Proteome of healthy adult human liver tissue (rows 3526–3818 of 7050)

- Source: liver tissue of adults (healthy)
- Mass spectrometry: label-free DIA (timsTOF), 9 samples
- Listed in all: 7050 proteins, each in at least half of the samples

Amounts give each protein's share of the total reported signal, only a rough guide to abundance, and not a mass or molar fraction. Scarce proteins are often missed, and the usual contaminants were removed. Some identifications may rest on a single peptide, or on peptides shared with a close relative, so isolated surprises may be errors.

gene	protein	abundance (ppm)	found in
DNAJB2	DnaJ homolog subfamily B member 2	22	9/9
NHLRC3	NHL repeat-containing protein 3	22	9/9
TRIM21	E3 ubiquitin-protein ligase TRIM21	22	9/9
TMEM33	Transmembrane protein 33	22	9/9
SLC27A3	long-chain-fatty-acid--CoA ligase	22	9/9
COL6A6	Collagen alpha-6(VI) chain	22	9/9
CSRP2	Cysteine and glycine-rich protein 2	22	9/9
SEC16B	Protein transport protein Sec16B	22	9/9
RSL1D1	Ribosomal L1 domain-containing protein 1	22	9/9
RPS26	Small ribosomal subunit protein eS26	22	9/9
COG2	Conserved oligomeric Golgi complex subunit 2	22	9/9
ANG	Angiogenin	22	9/9
VAV1	VAV1 protein	22	9/9
UBP1	Upstream-binding protein 1	22	9/9
SNX18	Sorting nexin-18	22	9/9
ATP6V0A1	V-type proton ATPase 116 kDa subunit a 1	22	9/9
NUP62	Nuclear pore glycoprotein p62	22	9/9
IGHV3OR16-12	Immunoglobulin heavy variable 3/OR16-12 (non-functional)	22	8/9
MTOR	Serine/threonine-protein kinase mTOR	22	9/9
GCFC2	Intron Large complex component GCFC2	22	9/9
NRF1	Nuclear respiratory factor 1	22	9/9
MRPL45	Large ribosomal subunit protein mL45	22	9/9
SMNDC1	Survival of motor neuron-related-splicing factor 30	22	9/9
RBM22	Pre-mRNA-splicing factor RBM22	22	9/9
MYO5A	Unconventional myosin-Va	22	7/9
CTSF	Cathepsin F	22	9/9
WDR37	WD repeat-containing protein 37	22	9/9
TTC9C	Tetratricopeptide repeat protein 9C	22	9/9
HS1BP3	HCLS1-binding protein 3	22	9/9
PECAM1	Platelet endothelial cell adhesion molecule	22	9/9
TMEM128	Transmembrane protein 128	22	8/9
ATPAF2	ATP synthase mitochondrial F1 complex assembly factor 2	22	9/9
SUPT16H	FACT complex subunit SPT16	22	9/9
HMBS	Porphobilinogen deaminase	22	9/9
GNPDA1	Glucosamine-6-phosphate deaminase 1	22	9/9
IRF2BPL	Probable E3 ubiquitin-protein ligase IRF2BPL	22	9/9
EEFSEC	Selenocysteine-specific elongation factor	22	9/9
CASP7	Caspase-7	22	9/9
CEMIP2	Cell surface hyaluronidase CEMIP2	22	9/9
ANXA10	Annexin A10	22	9/9
SMC3	Structural maintenance of chromosomes protein 3	22	9/9
SLC2A9	Solute carrier family 2, facilitated glucose transporter member 9	22	9/9
MICOS10	MICOS complex subunit MIC10	22	8/9
PDK2	[Pyruvate dehydrogenase (acetyl-transferring)] kinase isozyme 2, mitochondrial	22	9/9
ARL8A	ADP-ribosylation factor-like protein 8A	22	8/9
SRM	Spermidine synthase	22	9/9
NR2F6	Nuclear receptor subfamily 2 group F member 6	22	9/9
MPG	DNA-3-methyladenine glycosylase	22	9/9
PARS2	Probable proline--tRNA ligase, mitochondrial	22	9/9
TOM1L2	TOM1-like protein 2	22	9/9
C1orf50	Uncharacterized protein C1orf50	22	9/9
RAB11FIP3	Rab11 family-interacting protein 3	22	9/9
NKIRAS2	NFKB inhibitor interacting Ras like 2	22	9/9
TPPP3	Tubulin polymerization-promoting protein family member 3	22	9/9
A0A087WZ62	Mannosyltransferase	22	9/9
TRIM26	Tripartite motif-containing protein 26	22	9/9
WDR44	WD repeat-containing protein 44	22	9/9
RAB8B	Ras-related protein Rab-8B	22	9/9
TMLHE	Trimethyllysine dioxygenase, mitochondrial	22	9/9
ZW10	Centromere/kinetochore protein zw10 homolog	22	9/9
IGSF8	Immunoglobulin superfamily member 8	22	9/9
U2SURP	U2 snRNP-associated SURP motif-containing protein	22	9/9
NAT2	Arylamine N-acetyltransferase 2	22	9/9
AHSP	Alpha-hemoglobin-stabilizing protein	22	9/9
CROT	Peroxisomal carnitine O-octanoyltransferase	22	9/9
TCERG1	Transcription elongation regulator 1	22	9/9
RAB4B	Ras-related protein Rab-4B	22	9/9
CALML4	Calmodulin-like protein 4	22	9/9
PFDN5	Prefoldin subunit 5	22	9/9
PPP1R12A	Protein phosphatase 1 regulatory subunit 12A	22	9/9
USP25	Ubiquitin carboxyl-terminal hydrolase 25	22	9/9
C6orf120	UPF0669 protein C6orf120	22	9/9
TDRKH	Tudor and KH domain-containing protein	22	9/9
XPOT	Exportin-T	22	9/9
HCCS	Holocytochrome c-type synthase	22	9/9
GOLGA7	Golgin subfamily A member 7	22	9/9
SZRD1	SUZ RNA-binding domain-containing	22	9/9
RAD21	Double-strand-break repair protein rad21 homolog	22	9/9
PPM1F	Protein phosphatase 1F	22	9/9
GABARAPL2	Gamma-aminobutyric acid receptor-associated protein-like 2	22	9/9
FKBP8	Peptidyl-prolyl cis-trans isomerase FKBP8	22	9/9
MRPL48	Large ribosomal subunit protein mL48	22	8/9
RTP3	Receptor-transporting protein 3	22	9/9
TTC19	Tetratricopeptide repeat protein 19, mitochondrial	22	9/9
HK1	Hexokinase-1	21	8/9
TMEM14C	Transmembrane protein 14C	21	9/9
ZNF695	Zinc finger protein 695	21	7/9
VAMP5	Vesicle-associated membrane protein 5	21	8/9
CERT1	Ceramide transfer protein	21	9/9
LUC7L3	Luc7-like protein 3	21	9/9
RNF181	E3 ubiquitin-protein ligase RNF181	21	9/9
BRD4	Bromodomain-containing protein 4	21	9/9
SCARF1	Scavenger receptor class F member 1	21	9/9
MRPS7	Small ribosomal subunit protein uS7m	21	9/9
NUP205	Nuclear pore complex protein Nup205	21	9/9
TRUB1	Pseudouridylate synthase TRUB1	21	8/9
PI4K2B	Phosphatidylinositol 4-kinase type 2-beta	21	9/9
AP3D1	AP-3 complex subunit delta-1	21	9/9
SPATA20	Spermatogenesis-associated protein 20	21	9/9
EPS8	Epidermal growth factor receptor kinase substrate 8	21	9/9
TRANK1	TPR and ankyrin repeat-containing protein 1	21	8/9
CHMP4A	Charged multivesicular body protein 4a	21	9/9
PTPN11	Tyrosine-protein phosphatase non-receptor type 11	21	9/9
WASL	Actin nucleation-promoting factor WASL	21	9/9
THTPA	Thiamine-triphosphatase	21	9/9
CPSF3	Cleavage and polyadenylation specificity factor subunit 3	21	9/9
GDI1	Rab GDP dissociation inhibitor alpha	21	9/9
PRKCA	Protein kinase C alpha type	21	9/9
DIP2C	Disco-interacting protein 2 homolog C	21	9/9
DGLUCY	D-glutamate cyclase, mitochondrial	21	9/9
RNF123	E3 ubiquitin-protein ligase RNF123	21	8/9
CNOT6L	CCR4-NOT transcription complex subunit 6-like	21	9/9
RUSF1	RUS family member 1	21	9/9
NAT1	Arylamine N-acetyltransferase 1	21	8/9
HSCB	Iron-sulfur cluster co-chaperone protein HscB	21	9/9
MRPS25	Small ribosomal subunit protein mS25	21	9/9
CUL1	Cullin-1	21	9/9
TAOK3	Serine/threonine-protein kinase TAO3	21	9/9
MRPS34	Small ribosomal subunit protein mS34	21	9/9
HSPA14	Heat shock 70 kDa protein 14	21	9/9
TMEM30A	Cell cycle control protein 50A	21	9/9
ZMPSTE24	CAAX prenyl protease 1 homolog	21	9/9
SLC6A12	Sodium- and chloride-dependent betaine transporter	21	8/9
USE1	Vesicle transport protein USE1	21	9/9
MRPL19	Large ribosomal subunit protein bL19m	21	9/9
DIP2B	Disco-interacting protein 2 homolog B	21	9/9
ZMYM3	Zinc finger MYM-type protein 3	21	7/9
ATG4B	Cysteine protease ATG4B	21	9/9
ACOT8	Acyl-coenzyme A thioesterase 8	21	9/9
CTPS1	CTP synthase 1	21	9/9
COMMD1	COMM domain-containing protein 1	21	9/9
DR1	Protein Dr1	21	8/9
C6	Complement component C6	21	9/9
FAM91A1	Protein FAM91A1	21	8/9
DDX19A	ATP-dependent RNA helicase DDX19A	21	9/9
NCEH1	Neutral cholesterol ester hydrolase 1	21	9/9
GHDC	GH3 domain-containing protein	21	9/9
SLC17A5	Sialin	21	9/9
CYBA	Cytochrome b-245 light chain	21	9/9
NFS1	Cysteine desulfurase	21	9/9
VPS13A	Intermembrane lipid transfer protein VPS13A	21	9/9
CYP3A5	Cytochrome P450 3A5	21	9/9
MOB1A	MOB kinase activator 1A	21	9/9
RHBDF1	Inactive rhomboid protein 1	21	6/9
COL5A2	Collagen alpha-2(V) chain	21	9/9
DCTD	Deoxycytidylate deaminase	21	8/9
QRSL1	Glutamyl-tRNA(Gln) amidotransferase subunit A, mitochondrial	21	9/9
VTA1	Vacuolar protein sorting-associated protein VTA1 homolog	21	9/9
ERO1B	ERO1-like protein beta	21	9/9
NELFA	Negative elongation factor A	21	9/9
GIPC1	PDZ domain-containing protein GIPC1	21	9/9
HEXIM1	Protein HEXIM1	21	9/9
PSMB7	Proteasome subunit beta type-7	21	9/9
UBAC1	Ubiquitin-associated domain-containing protein 1	21	9/9
RECQL	ATP-dependent DNA helicase Q1	21	9/9
ANKMY2	Ankyrin repeat and MYND domain-containing protein 2	21	9/9
DNAJC1	DnaJ homolog subfamily C member 1	21	9/9
SART1	U4/U6.U5 tri-snRNP-associated protein 1	21	9/9
SNX4	Sorting nexin-4	21	9/9
SYNPO2	Synaptopodin-2	21	9/9
IGKV1-17	Immunoglobulin kappa variable 1-17	21	9/9
SMAD4	Mothers against decapentaplegic homolog 4	21	9/9
ABCD4	Lysosomal cobalamin transporter ABCD4	21	9/9
MTSS1	Protein MTSS 1	21	9/9
DAP	Death-associated protein 1	21	9/9
ARIH1	E3 ubiquitin-protein ligase ARIH1	21	9/9
SRRM1	Serine/arginine repetitive matrix protein 1	21	9/9
GPLD1	Phosphatidylinositol-glycan-specific phospholipase D	21	9/9
PCMTD2	Protein-L-isoaspartate O-methyltransferase domain-containing protein 2	21	9/9
NOL3	Nucleolar protein 3	21	9/9
EPHA3	Ephrin type-A receptor 3	21	8/9
INHBC	Inhibin beta C chain	21	8/9
IFIT2	Interferon-induced protein with tetratricopeptide repeats 2	21	9/9
CST3	Cystatin-C	21	9/9
DDX46	Probable ATP-dependent RNA helicase DDX46	21	9/9
IDH3G	Isocitrate dehydrogenase [NAD] subunit gamma, mitochondrial	21	9/9
ARL15	ADP-ribosylation factor-like protein 15	21	8/9
CFHR2	Complement factor H-related protein 2	21	9/9
LZTFL1	Leucine zipper transcription factor-like protein 1	21	9/9
TRIAP1	TP53-regulated inhibitor of apoptosis 1	21	8/9
PLXNB1	Plexin-B1	21	9/9
CCNK	Cyclin-K	20	9/9
SFXN3	Sideroflexin-3	20	9/9
SH3KBP1	SH3 domain-containing kinase-binding protein 1	20	9/9
MAP1LC3B2/MAP1LC3B	Microtubule-associated protein 1 light chain 3 beta 2	20	9/9
BOLA2	BolA-like protein 2	20	9/9
GRTP1	Growth hormone-regulated TBC protein 1	20	9/9
DNAJC12	DnaJ homolog subfamily C member 12	20	9/9
ENGASE	Cytosolic endo-beta-N-acetylglucosaminidase	20	6/9
SLC25A42	Mitochondrial coenzyme A transporter SLC25A42	20	9/9
LGALS8	Galectin-8	20	9/9
SH2D4A	SH2 domain-containing protein 4A	20	9/9
ADGRE5	Adhesion G protein-coupled receptor E5	20	9/9
APOL3	Apolipoprotein L3	20	9/9
RMND1	Required for meiotic nuclear division protein 1 homolog	20	9/9
CFH	Complement factor H	20	8/9
NUFIP2	FMR1-interacting protein NUFIP2	20	9/9
Mgu	Uroporphyrinogen-III synthase	20	9/9
CRLF3	Cytokine receptor-like factor 3	20	9/9
VPS11		20	9/9
SRXN1	Sulfiredoxin-1	20	9/9
OSBPL11	Oxysterol-binding protein-related protein 11	20	9/9
PLEKHA7	Pleckstrin homology domain-containing family A member 7	20	9/9
MYADM	Myeloid-associated differentiation marker	20	8/9
SNW1	SNW domain-containing protein 1	20	9/9
NEXN	Nexilin	20	9/9
NSUN6	tRNA (cytosine(72)-C(5))-methyltransferase NSUN6	20	9/9
RELA	Transcription factor p65	20	9/9
STX10	Syntaxin-10	20	6/9
CHD4	Chromodomain-helicase-DNA-binding protein 4	20	9/9
NELFCD	Negative elongation factor C/D	20	9/9
MRPL41	Large ribosomal subunit protein mL41	20	8/9
TOMM40L	Mitochondrial import receptor subunit TOM40B	20	8/9
ZNRD2	Protein ZNRD2	20	9/9
LCMT1	Leucine carboxyl methyltransferase 1	20	9/9
ANGPTL3	Angiopoietin-related protein 3	20	9/9
ICAM3	Intercellular adhesion molecule 3	20	9/9
CNN2	Calponin-2	20	9/9
MRPL14	Large ribosomal subunit protein uL14m	20	9/9
STRN3	Striatin-3	20	9/9
ARHGEF1	Rho guanine nucleotide exchange factor 1	20	9/9
ATP2B1	Plasma membrane calcium-transporting ATPase 1	20	9/9
DOLPP1	Dolichyldiphosphatase 1	20	9/9
NAV2	Neuron navigator 2	20	8/9
RABGGTB	Geranylgeranyl transferase type-2 subunit beta	20	9/9
IGLV8-61	Immunoglobulin lambda variable 8-61	20	5/9
PLSCR4	Phospholipid scramblase 4	20	9/9
GBF1	Golgi-specific brefeldin A-resistance guanine nucleotide exchange factor 1	20	9/9
CDH5	Cadherin-5	20	9/9
HKDC1	Hexokinase HKDC1	20	8/9
RGS10	Regulator of G-protein signaling 10	20	9/9
ATP2A1	Sarcoplasmic/endoplasmic reticulum calcium ATPase 1	20	8/9
OPTN	Optineurin	20	9/9
NDRG3	Protein NDRG3	20	9/9
GPALPP1	GPALPP motifs-containing protein 1	20	9/9
SMPDL3A	Cyclic GMP-AMP phosphodiesterase SMPDL3A	20	9/9
CCNY	Cyclin-Y	20	9/9
VPS26C	Vacuolar protein sorting-associated protein 26C	20	9/9
POMP	Proteasome maturation protein	20	9/9
ABCB6	ATP-binding cassette sub-family B member 6	20	9/9
TMTC3	Protein O-mannosyl-transferase TMTC3	20	9/9
MAP2K6	Dual specificity mitogen-activated protein kinase kinase 6	20	8/9
SCAF8	SR-related and CTD-associated factor 8	20	9/9
APOL1	Apolipoprotein L1	20	9/9
STXBP2	Syntaxin-binding protein 2	20	9/9
EXOC4	Exocyst complex component 4	20	9/9
TCEA3	Transcription elongation factor A protein 3	20	9/9
SEPTIN6	Septin-6	20	9/9
NUP50	Nuclear pore complex protein Nup50	20	9/9
OVCA2	Esterase OVCA2	20	9/9
SPAG7	Sperm-associated antigen 7	20	9/9
SCD	Stearoyl-CoA desaturase	20	9/9
PFN2	Profilin-2	20	9/9
ASPA	Aspartoacylase	20	9/9
ITGA2	Integrin alpha-2	20	6/9
WIPF1	WAS/WASL-interacting protein family member 1	20	9/9
SLC25A16	Solute carrier family 25 member 16	20	9/9
ATP11C	Phospholipid-transporting ATPase IG	20	9/9
IPO9	Importin-9	20	9/9
SLC25A44	Solute carrier family 25 member 44	20	9/9
DSC2	Desmocollin-2	20	9/9
MARS2	Methionine--tRNA ligase, mitochondrial	20	9/9
CASP3	Caspase-3	20	9/9
PIP4P1	Type 1 phosphatidylinositol 4,5-bisphosphate 4-phosphatase	20	9/9
WDR11	WD repeat-containing protein 11	20	9/9
SLC27A4	Long-chain fatty acid transport protein 4	20	9/9
DPM3	Dolichol-phosphate mannosyltransferase subunit 3	20	9/9
MTMR10	Myotubularin-related protein 10	20	8/9
LSM12	Protein LSM12	20	9/9
PCMTD1	Protein-L-isoaspartate O-methyltransferase domain-containing protein 1	20	9/9
ARHGEF12	Rho guanine nucleotide exchange factor 12	20	9/9
CASP6	Caspase-6	20	9/9
HIP1	Huntingtin-interacting protein 1	20	9/9
PYCR3	Pyrroline-5-carboxylate reductase 3	20	9/9
TTC13	Tetratricopeptide repeat protein 13	20	7/9
VPS28	Vacuolar protein sorting-associated protein 28 homolog	20	9/9
UBAP1	Ubiquitin-associated protein 1	20	9/9
MYO1D	Unconventional myosin-Id	20	9/9
U2AF1	Splicing factor U2AF 35 kDa subunit	20	9/9
PSIP1	PC4 and SFRS1-interacting protein	19	9/9
ATG5	Autophagy protein 5	19	9/9
GUCY1B1	Guanylate cyclase soluble subunit beta-1	19	9/9
CD58	Lymphocyte function-associated antigen 3	19	9/9
SDCBP	Syntenin-1	19	9/9
ADRM1	Proteasomal ubiquitin receptor ADRM1	19	9/9
EXOC1	Exocyst complex component 1	19	9/9
NUP43	Nucleoporin Nup43	19	9/9
PURB	Transcriptional regulator protein Pur-beta	19	9/9
SNF8	Vacuolar-sorting protein SNF8	19	9/9
NDUFA1	NADH dehydrogenase [ubiquinone] 1 alpha subcomplex subunit 1	19	9/9
LDB3	LIM domain-binding protein 3	19	8/9
AGPS	Alkyldihydroxyacetonephosphate synthase, peroxisomal	19	9/9
COMMD2	COMM domain-containing protein 2	19	9/9